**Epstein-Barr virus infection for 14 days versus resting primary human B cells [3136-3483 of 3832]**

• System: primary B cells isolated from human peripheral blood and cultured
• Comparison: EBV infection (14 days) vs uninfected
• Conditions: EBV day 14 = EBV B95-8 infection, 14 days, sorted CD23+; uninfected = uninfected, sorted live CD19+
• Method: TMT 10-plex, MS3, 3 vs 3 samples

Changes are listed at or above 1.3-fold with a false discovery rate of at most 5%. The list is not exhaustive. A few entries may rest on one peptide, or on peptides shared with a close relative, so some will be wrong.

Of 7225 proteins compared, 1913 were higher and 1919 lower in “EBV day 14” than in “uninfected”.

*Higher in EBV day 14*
• NAP1L1 – Nucleosome assembly protein 1-like 1 | 1.5-fold, 3/3 agree
• DCAF10 – DDB1- and CUL4-associated factor 10 | 1.5-fold, 3/3 agree
• RDX – Radixin | 1.5-fold, 3/3 agree
• NANS – N-acetylneuraminate-9-phosphate synthase | 1.5-fold, 3/3 agree
• MLEC – Malectin | 1.5-fold, 3/3 agree
• TXLNG – Gamma-taxilin | 1.5-fold, 3/3 agree
• HAUS8 – HAUS augmin-like complex subunit 8 | 1.5-fold, 3/3 agree
• RPS19 – Small ribosomal subunit protein eS19 | 1.5-fold, 3/3 agree
• STAT3 – Signal transducer and activator of transcription 3 | 1.5-fold, 3/3 agree
• ATXN2L – Ataxin-2-like protein | 1.5-fold, 3/3 agree
• RPP25L – Ribonuclease P protein subunit p25-like protein | 1.5-fold, 3/3 agree
• CSE1L – Exportin-2 | 1.5-fold, 3/3 agree
• IMPDH2 – Inosine-5'-monophosphate dehydrogenase 2 | 1.5-fold, 3/3 agree
• EIF2S2 – Eukaryotic translation initiation factor 2 subunit 2 | 1.5-fold, 3/3 agree
• NOC2L – Nucleolar complex protein 2 homolog | 1.5-fold, 3/3 agree
• ZFPL1 – Zinc finger protein-like 1 | 1.5-fold, 3/3 agree
• RNF114 – E3 ubiquitin-protein ligase RNF114 | 1.5-fold, 3/3 agree
• MAT2A – S-adenosylmethionine synthase isoform type-2 | 1.5-fold, 3/3 agree
• PIN1 – Peptidyl-prolyl cis-trans isomerase NIMA-interacting 1 | 1.5-fold, 3/3 agree
• TBRG4 – FAST kinase domain-containing protein 4 | 1.5-fold, 3/3 agree
• ZNFX1 – NFX1-type zinc finger-containing protein 1 | 1.5-fold, 3/3 agree
• RYBP – RING1 and YY1-binding protein | 1.5-fold, 3/3 agree
• MYH10 – Myosin-10 | 1.5-fold, 3/3 agree
• RPL6 – Large ribosomal subunit protein eL6 | 1.5-fold, 3/3 agree
• YWHAH – 14-3-3 protein eta | 1.5-fold, 3/3 agree
• NOP2 – 28S rRNA (cytosine(4447)-C(5))-methyltransferase | 1.5-fold, 3/3 agree
• MRPS25 – Small ribosomal subunit protein mS25 | 1.5-fold, 3/3 agree
• SAMD9L – Sterile alpha motif domain-containing protein 9-like | 1.5-fold, 3/3 agree
• LDAH – Lipid droplet-associated hydrolase | 1.5-fold, 3/3 agree
• TUBGCP4 – Gamma-tubulin complex component 4 | 1.5-fold, 3/3 agree
• TUT7 – Terminal uridylyltransferase 7 | 1.5-fold, 3/3 agree
• CIAPIN1 – Anamorsin | 1.5-fold, 3/3 agree
• DDX52 – Probable ATP-dependent RNA helicase DDX52 | 1.5-fold, 3/3 agree
• BTAF1 – TATA-binding protein-associated factor 172 | 1.5-fold, 3/3 agree
• RPL9 – Large ribosomal subunit protein uL6 | 1.5-fold, 3/3 agree
• RAB3D – Ras-related protein Rab-3D | 1.5-fold, 3/3 agree
• GNL3 – Guanine nucleotide-binding protein-like 3 | 1.5-fold, 3/3 agree
• TTC4 – Tetratricopeptide repeat protein 4 | 1.5-fold, 3/3 agree
• VARS2 – Valine--tRNA ligase, mitochondrial | 1.5-fold, 3/3 agree
• OAT – Ornithine aminotransferase, mitochondrial | 1.5-fold, 3/3 agree
• SMG6 – Telomerase-binding protein EST1A | 1.5-fold, 3/3 agree
• YWHAE – 14-3-3 protein epsilon | 1.5-fold, 3/3 agree
• MRPL15 – Large ribosomal subunit protein uL15m | 1.5-fold, 3/3 agree
• RLF – Zinc finger protein Rlf | 1.5-fold, 3/3 agree
• EIF5A – Eukaryotic translation initiation factor 5A-1 | 1.5-fold, 3/3 agree
• HSP90AA1 – Heat shock protein HSP 90-alpha | 1.5-fold, 3/3 agree
• GAPDHS – Glyceraldehyde-3-phosphate dehydrogenase, testis-specific | 1.5-fold, 3/3 agree
• GSPT1 – Eukaryotic peptide chain release factor GTP-binding subunit ERF3A | 1.5-fold, 3/3 agree
• USP10 – Ubiquitin carboxyl-terminal hydrolase 10 | 1.5-fold, 3/3 agree
• TRAFD1 – TRAF-type zinc finger domain-containing protein 1 | 1.5-fold, 3/3 agree
• ANAPC1 – Anaphase-promoting complex subunit 1 | 1.5-fold, 3/3 agree
• COG6 – Conserved oligomeric Golgi complex subunit 6 | 1.5-fold, 3/3 agree
• EPRS1 – Bifunctional glutamate/proline--tRNA ligase | 1.5-fold, 3/3 agree
• PGP – Glycerol-3-phosphate phosphatase | 1.5-fold, 3/3 agree
• MSH2 – DNA mismatch repair protein Msh2 | 1.5-fold, 3/3 agree
• DENND5A – DENN domain-containing protein 5A | 1.5-fold, 3/3 agree
• RPL18A – Large ribosomal subunit protein eL20 | 1.5-fold, 3/3 agree
• MRPS16 – Small ribosomal subunit protein bS16m | 1.5-fold, 3/3 agree
• ASCC2 – Activating signal cointegrator 1 complex subunit 2 | 1.5-fold, 3/3 agree
• EEF1G – Elongation factor 1-gamma | 1.5-fold, 3/3 agree
• HAUS4 – HAUS augmin-like complex subunit 4 | 1.5-fold, 3/3 agree
• PSME3IP1 – PSME3-interacting protein | 1.4-fold, 3/3 agree
• COG3 – Conserved oligomeric Golgi complex subunit 3 | 1.4-fold, 3/3 agree
• DDX51 – ATP-dependent RNA helicase DDX51 | 1.4-fold, 3/3 agree
• PEX14 – Peroxisomal membrane protein PEX14 | 1.4-fold, 3/3 agree
• CERS2 – Ceramide synthase 2 | 1.4-fold, 3/3 agree
• MRPL24 – Large ribosomal subunit protein uL24m | 1.4-fold, 3/3 agree
• ABCD3 – ATP-binding cassette sub-family D member 3 | 1.4-fold, 3/3 agree
• RAB8B – Ras-related protein Rab-8B | 1.4-fold, 3/3 agree
• RPS18 – Small ribosomal subunit protein uS13 | 1.4-fold, 3/3 agree
• ZFYVE19 – Abscission/NoCut checkpoint regulator | 1.4-fold, 3/3 agree
• MTG2 – Mitochondrial ribosome-associated GTPase 2 | 1.4-fold, 3/3 agree
• DTX3L – E3 ubiquitin-protein ligase DTX3L | 1.4-fold, 3/3 agree
• PCGF6 – Polycomb group RING finger protein 6 | 1.4-fold, 3/3 agree
• UBL7 – Ubiquitin-like protein 7 | 1.4-fold, 3/3 agree
• DNAJC7 – DnaJ homolog subfamily C member 7 | 1.4-fold, 3/3 agree
• MRPL3 – Large ribosomal subunit protein uL3m | 1.4-fold, 3/3 agree
• COMMD4 – COMM domain-containing protein 4 | 1.4-fold, 3/3 agree
• GRWD1 – Glutamate-rich WD repeat-containing protein 1 | 1.4-fold, 3/3 agree
• ANKLE2 – Ankyrin repeat and LEM domain-containing protein 2 | 1.4-fold, 3/3 agree
• MDN1 – Midasin | 1.4-fold, 3/3 agree
• SRP72 – Signal recognition particle subunit SRP72 | 1.4-fold, 3/3 agree
• AKAP1 – A-kinase anchor protein 1, mitochondrial | 1.4-fold, 3/3 agree
• RPL27A – Large ribosomal subunit protein uL15 | 1.4-fold, 3/3 agree
• CCT6A – T-complex protein 1 subunit zeta | 1.4-fold, 3/3 agree
• TACO1 – Translational activator of cytochrome c oxidase 1 | 1.4-fold, 3/3 agree
• SLX9 – Ribosome biogenesis protein SLX9 homolog | 1.4-fold, 3/3 agree
• PRRC2B – Protein PRRC2B | 1.4-fold, 3/3 agree
• UTP15 – U3 small nucleolar RNA-associated protein 15 homolog | 1.4-fold, 3/3 agree
• ASCC3 – Activating signal cointegrator 1 complex subunit 3 | 1.4-fold, 3/3 agree
• HPRT1 – Hypoxanthine-guanine phosphoribosyltransferase | 1.4-fold, 3/3 agree
• ACAA1 – 3-ketoacyl-CoA thiolase, peroxisomal | 1.4-fold, 3/3 agree
• TTC9C – Tetratricopeptide repeat protein 9C | 1.4-fold, 3/3 agree
• HMG20B – SWI/SNF-related matrix-associated actin-dependent regulator of chromatin subfamily E member 1-related | 1.4-fold, 3/3 agree
• RPL32 – Large ribosomal subunit protein eL32 | 1.4-fold, 3/3 agree
• EEF1D – Elongation factor 1-delta | 1.4-fold, 3/3 agree
• ZNF292 – Zinc finger protein 292 | 1.4-fold, 3/3 agree
• TMCC3 – Transmembrane and coiled-coil domain protein 3 | 1.4-fold, 3/3 agree
• DDX18 – ATP-dependent RNA helicase DDX18 | 1.4-fold, 3/3 agree
• CAMSAP1 – Calmodulin-regulated spectrin-associated protein 1 | 1.4-fold, 3/3 agree
• MRPL58 – Large ribosomal subunit protein mL62 | 1.4-fold, 3/3 agree
• MRPS18A – Large ribosomal subunit protein mL66 | 1.4-fold, 3/3 agree
• EEF1E1 – Eukaryotic translation elongation factor 1 epsilon-1 | 1.4-fold, 3/3 agree
• DDX10 – Probable ATP-dependent RNA helicase DDX10 | 1.4-fold, 3/3 agree
• GIMAP1 – GTPase IMAP family member 1 | 1.4-fold, 3/3 agree
• RPL35A – Large ribosomal subunit protein eL33 | 1.4-fold, 3/3 agree
• RPL27 – Large ribosomal subunit protein eL27 | 1.4-fold, 3/3 agree
• ZCCHC9 – Zinc finger CCHC domain-containing protein 9 | 1.4-fold, 3/3 agree
• AP3S1 – AP-3 complex subunit sigma-1 | 1.4-fold, 3/3 agree
• SLC4A7 – Sodium bicarbonate cotransporter 3 | 1.4-fold, 3/3 agree
• UTP18 – U3 small nucleolar RNA-associated protein 18 homolog | 1.4-fold, 3/3 agree
• PWWP2A – PWWP domain-containing protein 2A | 1.4-fold, 3/3 agree
• UCHL5 – Ubiquitin carboxyl-terminal hydrolase isozyme L5 | 1.4-fold, 3/3 agree
• HAUS1 – HAUS augmin-like complex subunit 1 | 1.4-fold, 3/3 agree
• DDX3X – ATP-dependent RNA helicase DDX3X | 1.4-fold, 3/3 agree
• RPL22 – Large ribosomal subunit protein eL22 | 1.4-fold, 3/3 agree
• RPS4X – Small ribosomal subunit protein eS4, X isoform | 1.4-fold, 3/3 agree
• COMT – Catechol O-methyltransferase | 1.4-fold, 3/3 agree
• URB2 – Unhealthy ribosome biogenesis protein 2 homolog | 1.4-fold, 3/3 agree
• TDRD3 – Tudor domain-containing protein 3 | 1.4-fold, 3/3 agree
• BCCIP – BRCA2 and CDKN1A-interacting protein | 1.4-fold, 3/3 agree
• RPL10 – Large ribosomal subunit protein uL16 | 1.4-fold, 3/3 agree
• DNM1L – Dynamin-1-like protein | 1.4-fold, 3/3 agree
• PHF6 – PHD finger protein 6 | 1.4-fold, 3/3 agree
• ERAP1 – Endoplasmic reticulum aminopeptidase 1 | 1.4-fold, 3/3 agree
• NDC1 – Nucleoporin NDC1 | 1.4-fold, 3/3 agree
• MOSPD2 – Motile sperm domain-containing protein 2 | 1.4-fold, 3/3 agree
• FEN1 – Flap endonuclease 1 | 1.4-fold, 3/3 agree
• POLR1A – DNA-directed RNA polymerase I subunit RPA1 | 1.4-fold, 3/3 agree
• PABPC1 – Polyadenylate-binding protein 1 | 1.4-fold, 3/3 agree
• D2HGDH – D-2-hydroxyglutarate dehydrogenase, mitochondrial | 1.4-fold, 3/3 agree
• PFDN2 – Prefoldin subunit 2 | 1.4-fold, 3/3 agree
• GUF1 – Translation factor GUF1, mitochondrial | 1.4-fold, 3/3 agree
• RPL23 – Large ribosomal subunit protein uL14 | 1.4-fold, 3/3 agree
• GFM1 – Elongation factor G, mitochondrial | 1.4-fold, 3/3 agree
• AGFG2 – Arf-GAP domain and FG repeat-containing protein 2 | 1.4-fold, 3/3 agree
• VAPB – Vesicle-associated membrane protein-associated protein B/C | 1.4-fold, 3/3 agree
• RUNX3 – Runt-related transcription factor 3 | 1.4-fold, 3/3 agree
• VAPA – Vesicle-associated membrane protein-associated protein A | 1.4-fold, 3/3 agree
• RPL26 – Large ribosomal subunit protein uL24 | 1.4-fold, 3/3 agree
• UCHL3 – Ubiquitin carboxyl-terminal hydrolase isozyme L3 | 1.4-fold, 3/3 agree
• CLPTM1 – Putative lipid scramblase CLPTM1 | 1.4-fold, 3/3 agree
• PMS2 – Mismatch repair endonuclease PMS2 | 1.4-fold, 3/3 agree
• POLK – DNA polymerase kappa | 1.4-fold, 3/3 agree
• NAPG – Gamma-soluble NSF attachment protein | 1.4-fold, 3/3 agree
• GLG1 – Golgi apparatus protein 1 | 1.4-fold, 3/3 agree
• RRP1B – Ribosomal RNA processing protein 1 homolog B | 1.4-fold, 3/3 agree
• RPS7 – Small ribosomal subunit protein eS7 | 1.4-fold, 3/3 agree
• INTS13 – Integrator complex subunit 13 | 1.4-fold, 3/3 agree
• MED27 – Mediator of RNA polymerase II transcription subunit 27 | 1.4-fold, 3/3 agree
• NAPA – Alpha-soluble NSF attachment protein | 1.4-fold, 3/3 agree
• RPLP2 – Large ribosomal subunit protein P2 | 1.4-fold, 3/3 agree
• RPL18 – Large ribosomal subunit protein eL18 | 1.4-fold, 3/3 agree
• RPL13A – Large ribosomal subunit protein uL13 | 1.4-fold, 3/3 agree
• TNKS1BP1 – 182 kDa tankyrase-1-binding protein | 1.4-fold, 3/3 agree
• MRPS26 – Small ribosomal subunit protein mS26 | 1.4-fold, 3/3 agree
• ATP7A – Copper-transporting ATPase 1 | 1.4-fold, 3/3 agree
• RPL36A – Large ribosomal subunit protein eL42 | 1.4-fold, 3/3 agree
• CDK7 – Cyclin-dependent kinase 7 | 1.4-fold, 3/3 agree
• ANKHD1 – Ankyrin repeat and KH domain-containing protein 1 | 1.4-fold, 3/3 agree
• MAN1B1 – Endoplasmic reticulum mannosyl-oligosaccharide 1,2-alpha-mannosidase | 1.4-fold, 3/3 agree
• NOLC1 – Nucleolar and coiled-body phosphoprotein 1 | 1.4-fold, 3/3 agree
• ZC3H7A – Zinc finger CCCH domain-containing protein 7A | 1.4-fold, 3/3 agree
• ZNF622 – Cytoplasmic 60S subunit biogenesis factor ZNF622 | 1.4-fold, 3/3 agree
• TOX4 – TOX high mobility group box family member 4 | 1.4-fold, 3/3 agree
• KCTD5 – BTB/POZ domain-containing protein KCTD5 | 1.4-fold, 3/3 agree
• ME2 – NAD-dependent malic enzyme, mitochondrial | 1.4-fold, 3/3 agree
• ATP5J2-PTCD1 – Pentatricopeptide repeat-containing protein 1, mitochondrial | 1.4-fold, 3/3 agree
• TARS2 – Threonine--tRNA ligase, mitochondrial | 1.4-fold, 3/3 agree
• RPLP0 – Large ribosomal subunit protein uL10 | 1.4-fold, 3/3 agree
• Mgu – Uroporphyrinogen-III synthase | 1.4-fold, 3/3 agree
• DOK3 – Docking protein 3 | 1.4-fold, 3/3 agree
• LARS1 – Leucine--tRNA ligase, cytoplasmic | 1.4-fold, 3/3 agree
• IP6K1 – Inositol hexakisphosphate kinase 1 | 1.4-fold, 3/3 agree

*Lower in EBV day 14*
• ANXA2 – Annexin A2 | 1.5-fold, 3/3 agree
• PFKL – ATP-dependent 6-phosphofructokinase, liver type | 1.5-fold, 3/3 agree
• WDR5 – WD repeat-containing protein 5 | 1.5-fold, 3/3 agree
• RSBN1 – Lysine-specific demethylase 9 | 1.5-fold, 3/3 agree
• DOCK2 – Dedicator of cytokinesis protein 2 | 1.5-fold, 3/3 agree
• COX5B – Cytochrome c oxidase subunit 5B, mitochondrial | 1.5-fold, 3/3 agree
• NEIL2 – Endonuclease 8-like 2 | 1.5-fold, 3/3 agree
• PCCA – Propionyl-CoA carboxylase alpha chain, mitochondrial | 1.5-fold, 3/3 agree
• PRKD2 – Serine/threonine-protein kinase D2 | 1.5-fold, 3/3 agree
• SDF2 – Stromal cell-derived factor 2 | 1.5-fold, 3/3 agree
• UBR1 – E3 ubiquitin-protein ligase UBR1 | 1.5-fold, 3/3 agree
• LRIF1 – Ligand-dependent nuclear receptor-interacting factor 1 | 1.5-fold, 3/3 agree
• NHP2 – H/ACA ribonucleoprotein complex subunit 2 | 1.5-fold, 3/3 agree
• BABAM1 – BRISC and BRCA1-A complex member 1 | 1.5-fold, 3/3 agree
• SPTAN1 – Spectrin alpha chain, non-erythrocytic 1 | 1.5-fold, 3/3 agree
• ELMO1 – Engulfment and cell motility protein 1 | 1.5-fold, 3/3 agree
• ITFG2 – KICSTOR complex protein ITFG2 | 1.5-fold, 3/3 agree
• OGDH – 2-oxoglutarate dehydrogenase complex component E1 | 1.5-fold, 3/3 agree
• TARS3 – Threonine--tRNA ligase 2, cytoplasmic | 1.5-fold, 3/3 agree
• WASHC2C – WASH complex subunit 2C | 1.5-fold, 3/3 agree
• CCDC32 – Coiled-coil domain-containing protein 32 | 1.5-fold, 3/3 agree
• PLRG1 – Pleiotropic regulator 1 | 1.5-fold, 3/3 agree
• EXOC2 – Exocyst complex component 2 | 1.5-fold, 3/3 agree
• SRSF7 – Serine/arginine-rich splicing factor 7 | 1.4-fold, 3/3 agree
• DIDO1 – Death-inducer obliterator 1 | 1.4-fold, 3/3 agree
• GPD1L – Glycerol-3-phosphate dehydrogenase 1-like protein | 1.4-fold, 3/3 agree
• MICAL1 – [F-actin]-monooxygenase MICAL1 | 1.4-fold, 3/3 agree
• NEK9 – Serine/threonine-protein kinase Nek9 | 1.4-fold, 3/3 agree
• KIAA1143 – Uncharacterized protein KIAA1143 | 1.4-fold, 3/3 agree
• SSB – Lupus La protein | 1.4-fold, 3/3 agree
• UBA1 – Ubiquitin-like modifier-activating enzyme 1 | 1.4-fold, 3/3 agree
• GNAI3 – Guanine nucleotide-binding protein G(i) subunit alpha-3 | 1.4-fold, 3/3 agree
• PPIA – Peptidyl-prolyl cis-trans isomerase A | 1.4-fold, 3/3 agree
• EXOC3 – Exocyst complex component 3 | 1.4-fold, 3/3 agree
• PSMD10 – 26S proteasome non-ATPase regulatory subunit 10 | 1.4-fold, 3/3 agree
• PPIL2 – RING-type E3 ubiquitin-protein ligase PPIL2 | 1.4-fold, 3/3 agree
• ERCC5 – DNA excision repair protein ERCC-5 | 1.4-fold, 3/3 agree
• PAFAH1B1 – Platelet-activating factor acetylhydrolase IB subunit beta | 1.4-fold, 3/3 agree
• CUL3 – Cullin-3 | 1.4-fold, 3/3 agree
• RBM12 – RNA-binding protein 12 | 1.4-fold, 3/3 agree
• TMEM126A – Transmembrane protein 126A | 1.4-fold, 3/3 agree
• RAB6A – Ras-related protein Rab-6A | 1.4-fold, 3/3 agree
• HMGB2 – High mobility group protein B2 | 1.4-fold, 3/3 agree
• COX6C – Cytochrome c oxidase subunit 6C | 1.4-fold, 3/3 agree
• TP53BP1 – TP53-binding protein 1 | 1.4-fold, 3/3 agree
• ACTL6A – Actin-like protein 6A | 1.4-fold, 3/3 agree
• SASH3 – SAM and SH3 domain-containing protein 3 | 1.4-fold, 3/3 agree
• SRSF4 – Serine/arginine-rich splicing factor 4 | 1.4-fold, 3/3 agree
• METTL14 – N(6)-adenosine-methyltransferase non-catalytic subunit METTL14 | 1.4-fold, 3/3 agree
• NDUFB8 – NADH dehydrogenase [ubiquinone] 1 beta subcomplex subunit 8, mitochondrial | 1.4-fold, 3/3 agree
• SP100 – Nuclear autoantigen Sp-100 | 1.4-fold, 3/3 agree
• ZC3H18 – Zinc finger CCCH domain-containing protein 18 | 1.4-fold, 3/3 agree
• CRKL – Crk-like protein | 1.4-fold, 3/3 agree
• AHCYL2 – Adenosylhomocysteinase 3 | 1.4-fold, 3/3 agree
• CAB39 – Calcium-binding protein 39 | 1.4-fold, 3/3 agree
• STRN4 – Striatin-4 | 1.4-fold, 3/3 agree
• ACAP1 – Arf-GAP with coiled-coil, ANK repeat and PH domain-containing protein 1 | 1.4-fold, 3/3 agree
• GNL1 – Guanine nucleotide-binding protein-like 1 | 1.4-fold, 3/3 agree
• PRKCZ – Protein kinase C zeta type | 1.4-fold, 3/3 agree
• SEH1L – Nucleoporin SEH1 | 1.4-fold, 3/3 agree
• HNRNPL – Heterogeneous nuclear ribonucleoprotein L | 1.4-fold, 3/3 agree
• IRF2 – Interferon regulatory factor 2 | 1.4-fold, 3/3 agree
• USP47 – Ubiquitin carboxyl-terminal hydrolase 47 | 1.4-fold, 3/3 agree
• SLC4A2 – Anion exchange protein 2 | 1.4-fold, 3/3 agree
• ARFGEF1 – Brefeldin A-inhibited guanine nucleotide-exchange protein 1 | 1.4-fold, 3/3 agree
• TIA1 – Cytotoxic granule associated RNA binding protein TIA1 | 1.4-fold, 3/3 agree
• CCDC22 – Coiled-coil domain-containing protein 22 | 1.4-fold, 3/3 agree
• PRKDC – DNA-dependent protein kinase catalytic subunit | 1.4-fold, 3/3 agree
• SRP9 – Signal recognition particle 9 kDa protein | 1.4-fold, 3/3 agree
• SMARCD1 – SWI/SNF-related matrix-associated actin-dependent regulator of chromatin subfamily D member 1 | 1.4-fold, 3/3 agree
• H0YHG0 – DnaJ homolog subfamily C member 14 | 1.4-fold, 3/3 agree
• CLTB – Clathrin light chain B | 1.4-fold, 3/3 agree
• L3MBTL3 – Lethal(3)malignant brain tumor-like protein 3 | 1.4-fold, 3/3 agree
• COX7B – Cytochrome c oxidase subunit 7B, mitochondrial | 1.4-fold, 3/3 agree
• JARID2 – Protein Jumonji | 1.4-fold, 3/3 agree
• RBMX – RNA-binding motif protein, X chromosome | 1.4-fold, 3/3 agree
• BABAM2 – BRISC and BRCA1-A complex member 2 | 1.4-fold, 3/3 agree
• SCAF8 – SR-related and CTD-associated factor 8 | 1.4-fold, 3/3 agree
• THRAP3 – Thyroid hormone receptor-associated protein 3 | 1.4-fold, 3/3 agree
• RBM6 – RNA-binding protein 6 | 1.4-fold, 3/3 agree
• IKBKG – NF-kappa-B essential modulator | 1.4-fold, 3/3 agree
• NDUFB3 – NADH dehydrogenase [ubiquinone] 1 beta subcomplex subunit 3 | 1.4-fold, 3/3 agree
• SUMO1 – Small ubiquitin-related modifier 1 | 1.4-fold, 3/3 agree
• SNRPA – U1 small nuclear ribonucleoprotein A | 1.4-fold, 3/3 agree
• ABL2 – Tyrosine-protein kinase ABL2 | 1.4-fold, 3/3 agree
• RBM22 – Pre-mRNA-splicing factor RBM22 | 1.4-fold, 3/3 agree
• NDUFS6 – NADH dehydrogenase [ubiquinone] iron-sulfur protein 6, mitochondrial | 1.4-fold, 3/3 agree
• CCAR2 – Cell cycle and apoptosis regulator protein 2 | 1.4-fold, 3/3 agree
• ZNF451 – E3 SUMO-protein ligase ZNF451 | 1.4-fold, 3/3 agree
• NDUFC2 – NADH dehydrogenase [ubiquinone] 1 subunit C2 | 1.4-fold, 3/3 agree
• SMC1A – Structural maintenance of chromosomes protein 1A | 1.4-fold, 3/3 agree
• SLC16A7 – Monocarboxylate transporter 2 | 1.4-fold, 3/3 agree
• ZNF512B – Zinc finger protein 512B | 1.4-fold, 3/3 agree
• PRRC1 – Protein PRRC1 | 1.4-fold, 3/3 agree
• MTOR – Serine/threonine-protein kinase mTOR | 1.4-fold, 3/3 agree
• TRANK1 – TPR and ankyrin repeat-containing protein 1 | 1.4-fold, 3/3 agree
• POLR2B – DNA-directed RNA polymerase II subunit RPB2 | 1.4-fold, 3/3 agree
• TKT – Transketolase | 1.4-fold, 3/3 agree
• CWF19L1 – CWF19-like protein 1 | 1.4-fold, 3/3 agree
• PPM1B – Protein phosphatase 1B | 1.4-fold, 3/3 agree
• MEF2A – Myocyte-specific enhancer factor 2A | 1.4-fold, 3/3 agree
• ZBED1 – E3 SUMO-protein ligase ZBED1 | 1.4-fold, 3/3 agree
• MIDEAS – Mitotic deacetylase-associated SANT domain protein | 1.4-fold, 3/3 agree
• ZNF207 – BUB3-interacting and GLEBS motif-containing protein ZNF207 | 1.4-fold, 3/3 agree
• PAN3 – PAN2-PAN3 deadenylation complex subunit PAN3 | 1.4-fold, 3/3 agree
• LRRK2 – Leucine-rich repeat serine/threonine-protein kinase 2 | 1.4-fold, 3/3 agree
• AP4S1 – AP-4 complex subunit sigma-1 | 1.4-fold, 3/3 agree
• RPTOR – Regulatory-associated protein of mTOR | 1.4-fold, 3/3 agree
• NDUFS7 – NADH dehydrogenase [ubiquinone] iron-sulfur protein 7, mitochondrial | 1.4-fold, 3/3 agree
• RAP2B – Ras-related protein Rap-2b | 1.4-fold, 3/3 agree
• HNRNPUL1 – Heterogeneous nuclear ribonucleoprotein U-like protein 1 | 1.4-fold, 3/3 agree
• TFIP11 – Tuftelin-interacting protein 11 | 1.4-fold, 3/3 agree
• NELFA – Negative elongation factor A | 1.4-fold, 3/3 agree
• TMOD3 – Tropomodulin-3 | 1.4-fold, 3/3 agree
• NOP58 – Nucleolar protein 58 | 1.4-fold, 3/3 agree
• KLC4 – Kinesin light chain 4 | 1.4-fold, 3/3 agree
• ANKRD10 – Ankyrin repeat domain-containing protein 10 | 1.4-fold, 3/3 agree
• TAF11 – Transcription initiation factor TFIID subunit 11 | 1.4-fold, 3/3 agree
• COMMD3-BMI1 – Protein COMMD3-BMI1 | 1.4-fold, 3/3 agree
• MPEG1 – Macrophage-expressed gene 1 protein | 1.4-fold, 3/3 agree
• PRDX6 – Peroxiredoxin-6 | 1.4-fold, 3/3 agree
• HADHB – Trifunctional enzyme subunit beta, mitochondrial | 1.4-fold, 3/3 agree
• GMIP – GEM-interacting protein | 1.4-fold, 3/3 agree
• THOC1 – THO complex subunit 1 | 1.4-fold, 3/3 agree
• PPP1R11 – E3 ubiquitin-protein ligase PPP1R11 | 1.4-fold, 3/3 agree
• DARS2 – Aspartate--tRNA ligase, mitochondrial | 1.4-fold, 3/3 agree
• NCOA6 – Nuclear receptor coactivator 6 | 1.4-fold, 3/3 agree
• ATP2B1 – Plasma membrane calcium-transporting ATPase 1 | 1.4-fold, 3/3 agree
• RNPEP – Aminopeptidase B | 1.4-fold, 3/3 agree
• JADE3 – Protein Jade-3 | 1.4-fold, 3/3 agree
• SETDB1 – Histone-lysine N-methyltransferase SETDB1 | 1.4-fold, 3/3 agree
• WDR89 – WD repeat-containing protein 89 | 1.4-fold, 3/3 agree
• NDUFS4 – NADH dehydrogenase [ubiquinone] iron-sulfur protein 4, mitochondrial | 1.4-fold, 3/3 agree
• SARS1 – Serine--tRNA ligase, cytoplasmic | 1.4-fold, 3/3 agree
• PPP1R8 – Nuclear inhibitor of protein phosphatase 1 | 1.4-fold, 3/3 agree
• STK3 – Serine/threonine-protein kinase 3 | 1.4-fold, 3/3 agree
• SNX8 – Sorting nexin-8 | 1.4-fold, 3/3 agree
• SORL1 – Sortilin-related receptor | 1.4-fold, 3/3 agree
• FLOT1 – Flotillin-1 | 1.4-fold, 3/3 agree
• GRHPR – Glyoxylate reductase/hydroxypyruvate reductase | 1.4-fold, 3/3 agree
• NOP56 – Nucleolar protein 56 | 1.4-fold, 3/3 agree
• AIP – AH receptor-interacting protein | 1.4-fold, 3/3 agree
• UFL1 – E3 UFM1-protein ligase 1 | 1.4-fold, 3/3 agree
• NDUFB5 – NADH dehydrogenase [ubiquinone] 1 beta subcomplex subunit 5, mitochondrial | 1.4-fold, 3/3 agree
• KMT5A – N-lysine methyltransferase KMT5A | 1.4-fold, 3/3 agree
• WIPI2 – WD repeat domain phosphoinositide-interacting protein 2 | 1.4-fold, 3/3 agree
• ZFP91 – E3 ubiquitin-protein ligase ZFP91 | 1.4-fold, 3/3 agree
• GLO1 – Lactoylglutathione lyase | 1.4-fold, 3/3 agree
• ABRAXAS2 – BRISC complex subunit Abraxas 2 | 1.4-fold, 3/3 agree
• RALA – Ras-related protein Ral-A | 1.4-fold, 3/3 agree
• SPTBN1 – Spectrin beta chain, non-erythrocytic 1 | 1.4-fold, 3/3 agree
• UQCRFS1P1 – Putative cytochrome b-c1 complex subunit Rieske-like protein 1 | 1.4-fold, 3/3 agree
• CCAR1 – Cell division cycle and apoptosis regulator protein 1 | 1.4-fold, 3/3 agree
• DNM2 – Dynamin-2 | 1.4-fold, 3/3 agree
• HNRNPA3 – Heterogeneous nuclear ribonucleoprotein A3 | 1.4-fold, 3/3 agree
• PARK7 – Parkinson disease protein 7 | 1.4-fold, 3/3 agree
• YLPM1 – YLP motif-containing protein 1 | 1.4-fold, 3/3 agree
• FAM3C – Protein FAM3C | 1.4-fold, 3/3 agree
• RBM42 – RNA-binding protein 42 | 1.4-fold, 3/3 agree
• RALGAPA1 – Ral GTPase-activating protein subunit alpha-1 | 1.4-fold, 3/3 agree
• MAP4K1 – Mitogen-activated protein kinase kinase kinase kinase 1 | 1.4-fold, 3/3 agree
• NDUFA12 – NADH dehydrogenase [ubiquinone] 1 alpha subcomplex subunit 12 | 1.4-fold, 3/3 agree
• OSBPL8 – Oxysterol-binding protein-related protein 8 | 1.4-fold, 3/3 agree
• VAC14 – Protein VAC14 homolog | 1.4-fold, 3/3 agree
• SLU7 – Pre-mRNA-splicing factor SLU7 | 1.4-fold, 3/3 agree
• PLXNC1 – Plexin-C1 | 1.4-fold, 3/3 agree
• BECN1 – Beclin-1 | 1.4-fold, 3/3 agree
• SAFB2 – Scaffold attachment factor B2 | 1.4-fold, 3/3 agree
• TBC1D22A – TBC1 domain family member 22A | 1.4-fold, 3/3 agree
• DDX39B – Spliceosome RNA helicase DDX39B | 1.4-fold, 3/3 agree
• UBE2Z – Ubiquitin-conjugating enzyme E2 Z | 1.4-fold, 3/3 agree
• VCPIP1 – Deubiquitinating protein VCPIP1 | 1.4-fold, 3/3 agree
• NDUFA10 – NADH dehydrogenase [ubiquinone] 1 alpha subcomplex subunit 10, mitochondrial | 1.4-fold, 3/3 agree
• MARF1 – Meiosis regulator and mRNA stability factor 1 | 1.4-fold, 3/3 agree